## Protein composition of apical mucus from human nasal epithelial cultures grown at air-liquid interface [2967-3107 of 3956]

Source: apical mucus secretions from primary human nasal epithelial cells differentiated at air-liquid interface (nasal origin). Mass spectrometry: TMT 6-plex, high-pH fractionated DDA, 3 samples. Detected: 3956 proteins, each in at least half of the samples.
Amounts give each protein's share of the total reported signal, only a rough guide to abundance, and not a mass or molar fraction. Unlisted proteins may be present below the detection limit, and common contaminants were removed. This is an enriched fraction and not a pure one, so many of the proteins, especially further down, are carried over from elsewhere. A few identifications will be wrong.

Pyruvate dehydrogenase phosphatase regulatory subunit, mitochondrial (PDPR) [Q8NCN5]: 6 ppm, known location: mitochondrion; DnaJ homolog subfamily A member 4 (DNAJA4) [Q8WW22]: 6 ppm, known location: membrane; Peptidyl-prolyl cis-trans isomerase H (PPIH) [O43447]: 6 ppm, known location: nucleus and cytoplasm; Golgin subfamily A member 2 (GOLGA2) [Q08379]: 5.9 ppm, known location: Golgi and endoplasmic reticulum; Bifunctional heparan sulfate N-deacetylase/N-sulfotransferase 1 (NDST1) [P52848]: 5.9 ppm, known location: Golgi; Methionine aminopeptidase 2 (METAP2) [P50579]: 5.9 ppm, known location: cytoplasm; Serine/threonine-protein kinase MRCK gamma (CDC42BPG) [Q6DT37]: 5.9 ppm, known location: cytoplasm; Sodium/glucose cotransporter 1 (SLC5A1) [P13866]: 5.9 ppm, known location: apical cell membrane; Presenilin-1 (PSEN1) [P49768]: 5.9 ppm, known location: endoplasmic reticulum and Golgi; E3 ubiquitin-protein ligase NEDD4 (NEDD4) [P46934]: 5.9 ppm, known location: cytoplasm and nucleus; Thymidylate kinase (DTYMK) [P23919]: 5.8 ppm; Neuroplastin (NPTN) [Q9Y639]: 5.8 ppm, known location: cell membrane and postsynaptic density; Axonemal dynein light intermediate polypeptide 1 (DNALI1) [O14645]: 5.8 ppm, known location: cell projection and cilium; DnaJ homolog subfamily C member 11 (DNAJC11) [Q9NVH1]: 5.8 ppm, known location: mitochondrion; 2'-5'-oligoadenylate synthase 3 (OAS3) [Q9Y6K5]: 5.8 ppm, known location: cytoplasm and nucleus; Sodium channel regulatory subunit beta-4 (SCN4B) [Q8IWT1]: 5.8 ppm, known location: cell membrane; Epithelial splicing regulatory protein 2 (ESRP2) [Q9H6T0]: 5.8 ppm, known location: nucleus; HBS1-like protein (HBS1L) [Q9Y450]: 5.8 ppm, known location: cytoplasm; La-related protein 1 (LARP1) [Q6PKG0]: 5.8 ppm, known location: cytoplasm and cytoplasmic granule; Testis-specific gene 10 protein (TSGA10) [Q9BZW7]: 5.8 ppm, known location: cytoplasm and cytoskeleton; Very-long-chain (3R)-3-hydroxyacyl-CoA dehydratase 2 (HACD2) [Q6Y1H2]: 5.8 ppm, known location: endoplasmic reticulum; Sigma non-opioid intracellular receptor 1 (SIGMAR1) [Q99720]: 5.8 ppm, known location: nucleus and cytoplasmic vesicle.
Protein NipSnap homolog 3A (NIPSNAP3A) [Q9UFN0]: 5.8 ppm, known location: cytoplasm and cytosol; Vacuolar protein sorting-associated protein 37A (VPS37A) [Q8NEZ2]: 5.7 ppm, known location: late endosome membrane and nucleus; Cysteine-rich tail protein 1 (CYSRT1) [A8MQ03]: 5.7 ppm, known location: cornified envelope; Serine beta-lactamase-like protein LACTB, mitochondrial (LACTB) [P83111]: 5.7 ppm, known location: mitochondrion; Elongation factor G, mitochondrial (GFM1) [Q96RP9]: 5.7 ppm, known location: mitochondrion; Pleckstrin homology domain-containing family A member 2 (PLEKHA2) [Q9HB19]: 5.7 ppm, known location: cytoplasm and cell membrane; Semaphorin-3B (SEMA3B) [Q13214]: 5.7 ppm, known location: secreted and endoplasmic reticulum; Large ribosomal subunit protein bL17m (MRPL17) [Q9NRX2]: 5.7 ppm, known location: mitochondrion; Coiled-coil domain-containing protein 69 (CCDC69) [A6NI79]: 5.7 ppm, known location: cytoplasm and cytoskeleton; Rho guanine nucleotide exchange factor 16 (ARHGEF16) [Q5VV41]: 5.7 ppm, known location: cytoplasm; Cytochrome b-245 chaperone 1 (CYBC1) [Q9BQA9]: 5.7 ppm, known location: endoplasmic reticulum; Prostatic acid phosphatase (ACP3) [P15309]: 5.7 ppm, known location: secreted and cell membrane; Protocadherin alpha-11 (PCDHA11) [Q9Y5I1]: 5.6 ppm, known location: cell membrane; Epsin-1 (EPN1) [Q9Y6I3]: 5.6 ppm, known location: cytoplasm and cell membrane; E3 ubiquitin-protein ligase XIAP (XIAP) [P98170]: 5.6 ppm, known location: cytoplasm and nucleus; Eukaryotic translation elongation factor 1 epsilon-1 (EEF1E1) [O43324]: 5.6 ppm, known location: cytoplasm and cytosol; TBC1 domain family member 17 (TBC1D17) [Q9HA65]: 5.6 ppm, known location: cytoplasmic vesicle and autophagosome; Monofunctional C1-tetrahydrofolate synthase, mitochondrial (MTHFD1L) [Q6UB35]: 5.6 ppm, known location: mitochondrion; Ubiquitin carboxyl-terminal hydrolase isozyme L5 (UCHL5) [Q9Y5K5]: 5.6 ppm, known location: cytoplasm and nucleus; TBC1 domain family member 1 (TBC1D1) [Q86TI0]: 5.6 ppm, known location: nucleus; Protein transport protein Sec16A (SEC16A) [O15027]: 5.6 ppm, known location: endoplasmic reticulum and Golgi; Tubby-related protein 3 (TULP3) [O75386]: 5.6 ppm, known location: nucleus and cell membrane.
Ubiquitin carboxyl-terminal hydrolase 46 (USP46) [P62068]: 5.6 ppm, known location: cytoplasm; Ubiquitin conjugation factor E4 A (UBE4A) [Q14139]: 5.6 ppm, known location: cytoplasm; Serine racemase (SRR) [Q9GZT4]: 5.6 ppm; Shootin-1 (SHTN1) [A0MZ66]: 5.6 ppm, known location: perikaryon and cell projection; Adenosine 5'-monophosphoramidase HINT2 (HINT2) [Q9BX68]: 5.6 ppm, known location: mitochondrion; Alpha-endosulfine (ENSA) [O43768]: 5.6 ppm, known location: cytoplasm; Lymphocyte-specific protein 1 (LSP1) [P33241]: 5.6 ppm, known location: cell membrane; Pleckstrin homology-like domain family A member 2 (PHLDA2) [Q53GA4]: 5.6 ppm, known location: cytoplasm and membrane; Elongator complex protein 1 (ELP1) [O95163]: 5.5 ppm, known location: cytoplasm and nucleus; Prefoldin subunit 1 (PFDN1) [O60925]: 5.5 ppm; RUN and FYVE domain-containing protein 2 (RUFY2) [Q8WXA3]: 5.5 ppm, known location: nucleus; Coiled-coil domain-containing protein 50 (CCDC50) [Q8IVM0]: 5.5 ppm, known location: cytoplasm; DDRGK domain-containing protein 1 (DDRGK1) [Q96HY6]: 5.5 ppm, known location: endoplasmic reticulum; Probable E3 ubiquitin-protein ligase HERC4 (HERC4) [Q5GLZ8]: 5.5 ppm, known location: cytoplasm and cytosol; Tensin-4 (TNS4) [Q8IZW8]: 5.5 ppm, known location: cell junction and focal adhesion; Cytokine receptor-like factor 1 (CRLF1) [O75462]: 5.5 ppm, known location: secreted; Short-chain specific acyl-CoA dehydrogenase, mitochondrial (ACADS) [P16219]: 5.5 ppm, known location: mitochondrion; CAP-Gly domain-containing linker protein 2 (CLIP2) [Q9UDT6]: 5.5 ppm, known location: cytoplasm and cytoskeleton; ATP-dependent (S)-NAD(P)H-hydrate dehydratase (NAXD) [Q8IW45]: 5.5 ppm, known location: mitochondrion; Isobutyryl-CoA dehydrogenase, mitochondrial (ACAD8) [Q9UKU7]: 5.5 ppm, known location: mitochondrion; Solute carrier family 15 member 4 (SLC15A4) [Q8N697]: 5.4 ppm, known location: lysosome and endosome membrane; MICAL-like protein 2 (MICALL2) [Q8IY33]: 5.4 ppm, known location: cell membrane and cell junction.
LHFPL tetraspan subfamily member 2 protein (LHFPL2) [Q6ZUX7]: 5.4 ppm, known location: membrane; Elongation factor-like GTPase 1 (EFL1) [Q7Z2Z2]: 5.4 ppm; Inositol-trisphosphate 3-kinase C (ITPKC) [Q96DU7]: 5.4 ppm, known location: nucleus and cytoplasm; Trafficking protein particle complex subunit 3 (TRAPPC3) [O43617]: 5.4 ppm, known location: Golgi and endoplasmic reticulum; Jupiter microtubule associated homolog 1 (JPT1) [Q9UK76]: 5.4 ppm, known location: nucleus and cytoplasm; Phosphoribosyl pyrophosphate synthase-associated protein 2 (PRPSAP2) [O60256]: 5.4 ppm; Small acidic protein (SMAP) [O00193]: 5.4 ppm; Sorting and assembly machinery component 50 homolog (SAMM50) [Q9Y512]: 5.4 ppm, known location: mitochondrion and cytoplasm; E3 ubiquitin-protein ligase ZNF598 (ZNF598) [Q86UK7]: 5.4 ppm, known location: cytoplasm and cytosol; Probable cytosolic iron-sulfur protein assembly protein CIAO1 (CIAO1) [O76071]: 5.4 ppm, known location: cytoplasm; Zinc finger CCCH domain-containing protein 18 (ZC3H18) [Q86VM9]: 5.4 ppm, known location: nucleus; Branched-chain-amino-acid aminotransferase, mitochondrial (BCAT2) [O15382]: 5.4 ppm, known location: mitochondrion; Nuclear pore complex protein Nup214 (NUP214) [P35658]: 5.3 ppm, known location: nucleus and nuclear pore complex; 2'-5'-oligoadenylate synthase 1 (OAS1) [P00973]: 5.3 ppm, known location: cytoplasm and mitochondrion; BTB/POZ domain-containing protein KCTD12 (KCTD12) [Q96CX2]: 5.3 ppm, known location: presynaptic cell membrane and postsynaptic cell membrane; Shiftless antiviral inhibitor of ribosomal frameshifting protein (SHFL) [Q9NUL5]: 5.3 ppm, known location: cytoplasm and nucleus; Erbin (ERBIN) [Q96RT1]: 5.3 ppm, known location: cell junction and hemidesmosome; Mitogen-activated protein kinase kinase kinase 5 (MAP3K5) [Q99683]: 5.3 ppm, known location: cytoplasm and endoplasmic reticulum; Pleckstrin-2 (PLEK2) [Q9NYT0]: 5.3 ppm, known location: cell projection and lamellipodium membrane; Butyrophilin subfamily 2 member A1 (BTN2A1) [Q7KYR7]: 5.2 ppm, known location: membrane; Methylthioribulose-1-phosphate dehydratase (APIP) [Q96GX9]: 5.2 ppm, known location: cytoplasm; Solute carrier family 12 member 2 (SLC12A2) [P55011]: 5.2 ppm, known location: basolateral cell membrane.
Myelin protein zero-like protein 2 (MPZL2) [O60487]: 5.2 ppm, known location: membrane; H/ACA ribonucleoprotein complex subunit 2 (NHP2) [Q9NX24]: 5.2 ppm, known location: nucleus and nucleolus; Peroxisomal membrane protein 11B (PEX11B) [O96011]: 5.2 ppm, known location: peroxisome; Mitochondrial import receptor subunit TOM34 (TOMM34) [Q15785]: 5.2 ppm, known location: cytoplasm and mitochondrion; Neuronal calcium sensor 1 (NCS1) [P62166]: 5.2 ppm, known location: Golgi and postsynaptic density; Mitochondrial peptide methionine sulfoxide reductase (MSRA) [Q9UJ68]: 5.2 ppm, known location: mitochondrion and cytoplasm; Dual adapter for phosphotyrosine and 3-phosphotyrosine and 3-phosphoinositide (DAPP1) [Q9UN19]: 5.2 ppm, known location: cytoplasm and membrane; Rhophilin-1 (RHPN1) [Q8TCX5]: 5.2 ppm; Serine/arginine-rich splicing factor 10 (SRSF10) [O75494]: 5.2 ppm, known location: nucleus and cytoplasm; Secretory carrier-associated membrane protein 2 (SCAMP2) [O15127]: 5.2 ppm, known location: Golgi and recycling endosome membrane; Exosome RNA helicase MTR4 (MTREX) [P42285]: 5.2 ppm, known location: nucleus and nucleoplasm; Hyccin (HYCC1) [Q9BYI3]: 5.2 ppm, known location: cytoplasm and cytosol; Transcription elongation factor A protein-like 3 (TCEAL3) [Q969E4]: 5.2 ppm, known location: nucleus; Contactin-1 (CNTN1) [Q12860]: 5.2 ppm, known location: cell membrane; FERM domain-containing protein 8 (FRMD8) [Q9BZ67]: 5.1 ppm, known location: cytoplasm and cytosol; Small ribosomal subunit protein mS29 (DAP3) [P51398]: 5.1 ppm, known location: mitochondrion; RNA-binding protein 12 (RBM12) [Q9NTZ6]: 5.1 ppm, known location: nucleus; Conserved oligomeric Golgi complex subunit 4 (COG4) [Q9H9E3]: 5.1 ppm, known location: cytoplasm and cytosol; Ubiquilin-2 (UBQLN2) [Q9UHD9]: 5.1 ppm, known location: cytoplasm and nucleus; Adrenodoxin, mitochondrial (FDX1) [P10109]: 5.1 ppm, known location: mitochondrion; Saccharopine dehydrogenase-like oxidoreductase (SCCPDH) [Q8NBX0]: 5.1 ppm; Trophoblast glycoprotein (TPBG) [Q13641]: 5.1 ppm, known location: cell membrane.
Very low-density lipoprotein receptor (VLDLR) [P98155]: 5.1 ppm, known location: cell membrane and membrane; Oxysterol-binding protein-related protein 3 (OSBPL3) [Q9H4L5]: 5.1 ppm, known location: endoplasmic reticulum and cytoplasm; Sodium-coupled neutral amino acid transporter 5 (SLC38A5) [Q8WUX1]: 5.1 ppm, known location: cell membrane; FERM, ARHGEF and pleckstrin domain-containing protein 1 (FARP1) [Q9Y4F1]: 5.1 ppm, known location: cell membrane and synapse; Mitogen-activated protein kinase kinase kinase 2 (MAP3K2) [Q9Y2U5]: 5.1 ppm, known location: cytoplasm and nucleus; Conserved oligomeric Golgi complex subunit 5 (COG5) [Q9UP83]: 5.1 ppm, known location: cytoplasm and cytosol; ELKS/Rab6-interacting/CAST family member 1 (ERC1) [Q8IUD2]: 5.1 ppm, known location: cytoplasm and cytoskeleton; Ribosome quality control complex subunit NEMF (NEMF) [O60524]: 5.1 ppm, known location: cytoplasm and cytosol; Hyaluronidase-1 (HYAL1) [Q12794]: 5.1 ppm, known location: secreted and lysosome; Receptor-interacting serine/threonine-protein kinase 3 (RIPK3) [Q9Y572]: 5 ppm, known location: cytoplasm and cytosol; Receptor-type tyrosine-protein phosphatase gamma (PTPRG) [P23470]: 5 ppm, known location: membrane; Neurogenic locus notch homolog protein 3 (NOTCH3) [Q9UM47]: 5 ppm, known location: cell membrane and nucleus; Lysophospholipase D GDPD3 (GDPD3) [Q7L5L3]: 5 ppm, known location: membrane and cytoplasm; NADH dehydrogenase [ubiquinone] iron-sulfur protein 8, mitochondrial (NDUFS8) [O00217]: 5 ppm, known location: mitochondrion; Protein FAM50A (FAM50A) [Q14320]: 5 ppm, known location: nucleus; Major facilitator superfamily domain-containing protein 10 (MFSD10) [Q14728]: 5 ppm, known location: nucleus and cell membrane; F-box/LRR-repeat protein 8 (FBXL8) [Q96CD0]: 5 ppm; Galactose-3-O-sulfotransferase 2 (GAL3ST2) [Q9H3Q3]: 5 ppm, known location: Golgi; Conserved oligomeric Golgi complex subunit 1 (COG1) [Q8WTW3]: 5 ppm, known location: Golgi; LanC-like protein 2 (LANCL2) [Q9NS86]: 5 ppm, known location: nucleus and cytoplasm; Tumor protein D52 (TPD52) [P55327]: 5 ppm; Stromal membrane-associated protein 2 (SMAP2) [Q8WU79]: 5 ppm, known location: cytoplasm.
Extracellular matrix protein 1 (ECM1) [A0A3Q1M5Q6]: 4.9 ppm; N-acetylglucosamine-1-phosphotransferase subunit gamma (GNPTG) [Q9UJJ9]: 4.9 ppm, known location: secreted and Golgi; Cilia- and flagella-associated protein 52 (CFAP52) [Q8N1V2]: 4.9 ppm, known location: cytoplasm and cytoskeleton; Pre-mRNA-processing factor 6 (PRPF6) [O94906]: 4.9 ppm, known location: nucleus and nucleoplasm; Serine/threonine-protein phosphatase 6 regulatory ankyrin repeat subunit A (ANKRD28) [O15084]: 4.9 ppm, known location: nucleus and nucleoplasm; Gasdermin-D (GSDMD) [P57764]: 4.9 ppm, known location: cytoplasm and cytosol; Protein HEG homolog 1 (HEG1) [Q9ULI3]: 4.9 ppm, known location: cell membrane and cell junction; Craniofacial development protein 1 (CFDP1) [Q9UEE9]: 4.9 ppm, known location: chromosome and centromere; BAG family molecular chaperone regulator 5 (BAG5) [Q9UL15]: 4.9 ppm.